== Saccharomyces cerevisiae Vacuolar cation-transporting ATPase YPK9 (YPK9) [Q12697] ==

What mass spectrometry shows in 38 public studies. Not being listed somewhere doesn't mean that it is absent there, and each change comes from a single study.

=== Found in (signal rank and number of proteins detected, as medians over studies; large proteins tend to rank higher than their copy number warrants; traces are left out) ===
cultured cells: no. 2200 of 3800 (22 studies, middle half 1700 to 2600)

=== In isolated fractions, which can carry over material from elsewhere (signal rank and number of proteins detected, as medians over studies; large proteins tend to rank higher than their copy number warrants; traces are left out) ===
cultured cells, vacuolar membrane: no. 36 of 2600 (1 study)
cultured cells, vacuoles: no. 130 of 1600 (4 studies, 120 to 420)
cultured cells, ER membranes, Elo3 immunoisolation: no. 190 of 2100 (1 study)
cultured cells, carbonate-washed membranes: no. 240 of 2900 (1 study)
cultured cells, ER membranes, Rtn1 immunoisolation: no. 370 of 1600 (1 study)
cultured cells, crude membranes: no. 630 of 3500 (1 study)
cultured cells, nucleus: no. 940 of 3400 (1 study)
cultured cells, 6,000 g pellet: no. 1100 of 4000 (1 study)

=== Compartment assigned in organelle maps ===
vacuole: yeast cells

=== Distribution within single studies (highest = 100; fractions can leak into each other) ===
fractions of cultured cells: carbonate-washed membranes 100, ER membranes, Rtn1 immunoisolation 98, crude membranes 45, whole 15
fractions of cultured cells: 6,000 g pellet 100, 3,000 g pellet 51, 12,000 g pellet 44, 1,000 g pellet 37, down to 24,000 g pellet 16

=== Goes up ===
nitrogen limitation (C/N 30) vs carbon limitation — Saccharomyces cerevisiae chemostat cultures at dilution rate 0.2 per hour — 1.3-fold (n=2)
nitrogen limitation (C/N 50) vs carbon limitation — Saccharomyces cerevisiae chemostat cultures at dilution rate 0.2 per hour — 1.4-fold (n=2)
spe1 deletion vs wild type, both under 6 h nitrogen starvation — Saccharomyces cerevisiae BY4741 yeast cells — 1.8-fold (n=4)

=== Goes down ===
Hsf1 depletion with Msn2/Msn4 deletion vs wild type, at 37 °C for 60 min — Saccharomyces cerevisiae cells — 2-fold (n=3)
Hsf1 depletion with Msn2/Msn4 deletion vs control strain, at 37 °C for 30 min — Saccharomyces cerevisiae anchor-away strain cells — 1.5-fold (n=3)
pho81 deletion vs wild type, both under phosphate starvation — Saccharomyces cerevisiae W303-derived yeast cells — 2.2-fold (n=3)
atg13 pho81 double deletion vs wild type, both under phosphate starvation — Saccharomyces cerevisiae W303-derived yeast cells — 1.7-fold (n=3)
desiccated and rehydrated soluble fraction vs total lysate — clarified lysate of Saccharomyces cerevisiae BY4742 cells from log-phase culture — 3.9-fold (n=3)

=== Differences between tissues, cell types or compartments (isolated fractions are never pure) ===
Elo3-isolated ER membranes vs whole cell lysate — Saccharomyces cerevisiae cells expressing Elo3 bait grown in SCD complete medium — 13-fold higher (n=3)
Rtn1-isolated ER membranes vs whole cell lysate — Saccharomyces cerevisiae cells expressing Rtn1 bait grown in SCD complete medium — 12-fold higher (n=3)

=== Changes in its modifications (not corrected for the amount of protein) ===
S103 phosphorylation (Q12697): rapamycin for 1 h vs untreated, in npr1 deletion cells — Saccharomyces cerevisiae cells grown in synthetic dextrose complete medium — 4.7-fold higher (n=3)
S103 phosphorylation (Q12697): nitrogen starvation vs exponential growth, wild type — Saccharomyces cerevisiae wild-type cells grown in synthetic dextrose complete medium — 2.7-fold higher (n=6)
S104 phosphorylation (Q12697): rapamycin for 1 h vs untreated, in npr1 deletion cells — Saccharomyces cerevisiae cells grown in synthetic dextrose complete medium — 3.5-fold higher (n=3)
S104 phosphorylation (Q12697): 8 days of starvation vs exponential growth, both untreated — Saccharomyces cerevisiae cells grown in SD medium — quantified only in day 8 untreated (n=3)
S104 phosphorylation (Q12697): nitrogen starvation vs exponential growth, wild type — Saccharomyces cerevisiae wild-type cells grown in synthetic dextrose complete medium — 3.2-fold higher (n=6)
S108 phosphorylation (Q12697): 8 days of starvation vs exponential growth, both untreated — Saccharomyces cerevisiae cells grown in SD medium — 4-fold lower (n=3)
S108 phosphorylation (Q12697): heat shock vs exponential growth, both untreated — Saccharomyces cerevisiae cells grown in SD medium — 4.7-fold lower (n=3)
S162 phosphorylation (Q12697): nitrogen starvation vs exponential growth, wild type — Saccharomyces cerevisiae wild-type cells grown in synthetic dextrose complete medium — 1.7-fold lower (n=6)
S165 phosphorylation (Q12697): starvation vs exponential growth — Saccharomyces cerevisiae BY4741 cells — 7.9-fold lower (n=2)
S166 phosphorylation (Q12697): starvation vs exponential growth — Saccharomyces cerevisiae BY4741 cells — quantified only in Exponential (n=2)
S171 phosphorylation (Q12697): starvation vs exponential growth — Saccharomyces cerevisiae BY4741 cells — 5.6-fold lower (n=2)
S177 phosphorylation (Q12697): rapamycin for 1 h vs untreated, in npr1 deletion cells — Saccharomyces cerevisiae cells grown in synthetic dextrose complete medium — 2.2-fold lower (n=3)
S184 phosphorylation (Q12697): rapamycin for 1 h vs untreated, in npr1 deletion cells — Saccharomyces cerevisiae cells grown in synthetic dextrose complete medium — 1.6-fold lower (n=3)
S186 phosphorylation (Q12697): nitrogen starvation vs exponential growth, wild type — Saccharomyces cerevisiae wild-type cells grown in synthetic dextrose complete medium — 2.5-fold higher (n=6)
S191 phosphorylation (Q12697): nitrogen starvation vs exponential growth, wild type — Saccharomyces cerevisiae wild-type cells grown in synthetic dextrose complete medium — 2.6-fold higher (n=6)
S215 phosphorylation (Q12697): starvation vs exponential growth — Saccharomyces cerevisiae BY4741 cells — quantified only in Exponential (n=2)
S217 phosphorylation (Q12697): nitrogen starvation vs exponential growth, wild type — Saccharomyces cerevisiae wild-type cells grown in synthetic dextrose complete medium — 1.7-fold higher (n=6)
S97 phosphorylation (Q12697): nitrogen starvation vs exponential growth, wild type — Saccharomyces cerevisiae wild-type cells grown in synthetic dextrose complete medium — 3-fold higher (n=6)
T95 phosphorylation (Q12697): rapamycin for 1 h vs untreated, in npr1 deletion cells — Saccharomyces cerevisiae cells grown in synthetic dextrose complete medium — 4.7-fold lower (n=3)
T95 phosphorylation (Q12697): PKA inhibitor vs untreated, in exponential growth — Saccharomyces cerevisiae cells grown in SD medium — 3.8-fold lower (n=3)
T95 phosphorylation (Q12697): heat shock vs exponential growth, both untreated — Saccharomyces cerevisiae cells grown in SD medium — 2.1-fold lower (n=3)
T95 phosphorylation (Q12697): nitrogen starvation vs exponential growth, wild type — Saccharomyces cerevisiae wild-type cells grown in synthetic dextrose complete medium — 2-fold lower (n=6)
T95 phosphorylation (Q12697): starvation vs exponential growth — Saccharomyces cerevisiae BY4741 cells — 26-fold lower (n=2)